Title: Mus musculus Neurocan core protein (Ncan) [P55066]

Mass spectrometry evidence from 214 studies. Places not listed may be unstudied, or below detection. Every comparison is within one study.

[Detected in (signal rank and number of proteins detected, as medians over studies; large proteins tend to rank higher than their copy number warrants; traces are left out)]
medial prefrontal cortex  #180 of 2400 (1 study)
hippocampus  #330 of 4100 (48 studies, middle half 270 to 470)
dentate gyrus  #390 of 3800 (2 studies, 86 to 690)
striatum  #470 of 4700 (11 studies, middle half 360 to 700)
corpus callosum  #500 of 5100 (2 studies, 440 to 550)
motor cortex  #330 of 2100 (1 study)
prefrontal cortex  #550 of 5600 (4 studies, 380 to 560)
hippocampal graft (Homo sapiens with Mus musculus)  #640 of 7600 (1 study)
brain  #520 of 4400 (46 studies, middle half 390 to 720)
cerebral cortex  #560 of 4400 (16 studies, middle half 400 to 700)
thalamus  #800 of 8800 (1 study)
cerebrospinal fluid  #290 of 1100 (7 studies, 170 to 400)
cortex  #530 of 3400 (4 studies, 430 to 790)
frontal cortex  #730 of 5400 (2 studies, 720 to 750)
forebrain  #440 of 1800 (1 study)
olfactory bulb  #660 of 3600 (3 studies, 190 to 920)
primary neurons  #1100 of 9200 (1 study)
midbrain  #910 of 5100 (1 study)
brainstem  #900 of 5000 (2 studies, 840 to 970)
spinal cord  #740 of 3300 (6 studies, 520 to 1200)
hypothalamus  #1200 of 6000 (7 studies, 260 to 2000)
nucleus accumbens  #700 of 1700 (4 studies, 440 to 940)
hippocampal CA pyramidal cell layer  #1100 of 3800 (1 study)
caudate putamen  #680 of 1500 (1 study)
embryonic cerebral cortex  #1400 of 6200 (2 studies, 870 to 2000)
neocortex  #1300 of 5100 (1 study)
ventral tegmental area  #1100 of 3200 (1 study)
cortical neurons  #1400 of 4900 (7 studies, 810 to 3100)
cortico-hippocampal neurons  #1300 of 3800 (1 study)
hippocampal slice culture  #940 of 1800 (1 study)
cerebellum  #1400 of 3600 (11 studies, middle half 1100 to 1500)
dentate gyrus granule cell layer  #1500 of 3700 (1 study)
hippocampal neurons  #2200 of 7300 (2 studies, 2100 to 2400)
neural stem cells  #2100 of 6500 (2 studies, 1700 to 2600)
blood plasma  #1600 of 2400 (1 study)
embryo head  #3000 of 7400 (1 study)
astrocytes  #2800 of 6200 (1 study)
neuroblastoma tumor  #3400 of 8200 (2 studies, 2900 to 3900)
microglia  #3100 of 6800 (4 studies, 3000 to 3500)
cultured hippocampal neurons  #2500 of 4400 (1 study)
circle of Willis  #2500 of 4000 (1 study)
kidney  #3400 of 7000 (2 studies, 1900 to 4900)
spinal cord stem cell cultures  #3600 of 7700 (1 study)
cortical neurons (Mus musculus with West Nile virus)  #3200 of 4800 (1 study)
retina  #4100 of 6900 (2 studies, 2900 to 5300)

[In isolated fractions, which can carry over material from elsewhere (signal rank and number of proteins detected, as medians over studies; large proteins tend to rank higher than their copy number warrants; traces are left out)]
primary neurons, culture medium  #22 of 450 (2 studies, 17 to 27)
astrocytes, culture medium  #140 of 3400 (1 study)
cerebral cortex, cytosol  #310 of 8200 (1 study)
brain, peptide fraction (molecular weight cut-off filtrate)  #110 of 630 (1 study)
hippocampus, plaque penumbra 1  #86 of 360 (1 study)
hippocampus, plaque penumbra 2  #96 of 440 (1 study)
hippocampus, cytosol  #420 of 7800 (1 study)
cerebral cortex, synaptic fraction  #220 of 1700 (1 study)
hippocampus, synaptosomes  #520 of 3900 (6 studies, 360 to 810)
hippocampus, soluble fraction  #380 of 1500 (1 study)
brain, extracellular vesicles  #460 of 2100 (3 studies, 380 to 560)
hippocampus, P2 membrane fraction  #580 of 2900 (1 study)
brain, synaptoneurosomes  #700 of 4300 (1 study)
hippocampus, FACS-sorted mossy fiber synaptosomes  #550 of 2400 (1 study)
brain, nucleus  #630 of 3100 (1 study)
cerebral cortex, synaptosomes  #950 of 6400 (2 studies, 780 to 1100)
brain, membranes  #790 of 3900 (3 studies, 490 to 1300)
inferior colliculus, synaptosome-enriched P2 fraction  #910 of 4700 (1 study)
neocortex, 80S ribosomes  #640 of 2200 (1 study)
striatum, synaptosomes  #1300 of 7800 (1 study)
prefrontal cortex, synaptic membranes  #790 of 3100 (1 study)
cerebral cortex, synaptoneurosomes  #1100 of 5500 (2 studies, 680 to 1500)
hippocampus, synaptic membranes  #820 of 2900 (1 study)
frontal cortex, synaptosomes  #850 of 3000 (1 study)
spinal cord, insoluble fraction  #1000 of 3800 (1 study)

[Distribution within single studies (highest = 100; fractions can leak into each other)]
brain 100, kidney 19, liver 13
hippocampus 100, cerebral cortex 67, cerebellum 26
brain 100, liver 16, kidney 14
brain 100
dorsal spinal cord 100, dorsal root ganglion 8, paw skin 5
fractions of neural stem cells: cytosol 100, whole 53, nucleus 21
frontal cortex 100, hippocampus 99, septum 68, olfactory bulb 64, down to striatum 41

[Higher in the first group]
tissue adjacent to plaques in APPPS1-21 mice vs regions of non-transgenic littermates — laser-microdissected brain tissue regions of mice — 2.1x (n=6)
Pex2 knockout vs control — brainstem of 10-day-old mice — 1.8x (n=5)
APP NL-G-F knock-in vs wild type, 12 months old — CD11b-positive microglia isolated from cerebrum of mice — 5x (n=3)
E15.5 vs E14 — neocortex lysate of CD-1 mice — 2x (n=3)
P0 vs E17 — neocortex lysate of CD-1 mice — 2.2x (n=3)
iRhom1 knockout vs wild type — secretome of primary mouse neurons in culture — 1.7x (n=6)
glutamatergic neuron-specific Fbxo7 knockout vs wild type — synaptic membrane fraction from striatum of mice — 1.6x (n=3)

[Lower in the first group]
4 weeks vs 1 week of age — brain of C57BL/6J mice — 1.8x (n=9)
18 months vs 3 months of age, A30P transgenic — cerebrospinal fluid of mice — 2x (n=6)
heterozygous Chchd10 mutant knock-in vs wild type — heart tissue of mice — 1.5x (n=4)
R6/2 vs non-carrier, both with astrocyte-targeted ZFP — striatum of mice — 1.8x (n=3)

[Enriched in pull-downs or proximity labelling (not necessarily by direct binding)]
photosensitizer compound 2 vs control compound — cerebellum homogenates of 5-week-old mice — 6.5x (n=3)
anti-IgLON5 antibody-induced IgLON5 cluster proximity labeling vs control IgG labeling — primary hippocampal neurons from wild-type neonatal mice cultured to DIV12, biotinylated by antibody-guided proximity labeling — 3.1x (n=4)

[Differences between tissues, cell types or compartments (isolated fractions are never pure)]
brain capillary fraction vs whole brain lysate — Mus musculus — 3.2x lower (n=4)
isolated brain endothelial cells vs full brain tissue — Mus musculus — 75x lower (n=4)
cerebellum vs hippocampus, males — Mus musculus synaptic membranes — 3.5x lower (n=4)
cerebellum vs frontal cortex — Mus musculus — 2.4x lower (n=8)
dorsal spinal cord vs dorsal root ganglia — Mus musculus — 11x higher (n=6)
kidney vs brain — Mus musculus — 5.4x lower (n=2)
kidney vs brain — Mus musculus — 7.5x lower (n=2)
liver vs brain — Mus musculus — 7.6x lower (n=2)
liver vs brain — Mus musculus — 6.3x lower (n=2)
nucleus vs whole cell input — mouse neural stem cells — 2.5x lower (n=4)
nucleus vs cytosol — mouse neural stem cells — 4.8x lower (n=4)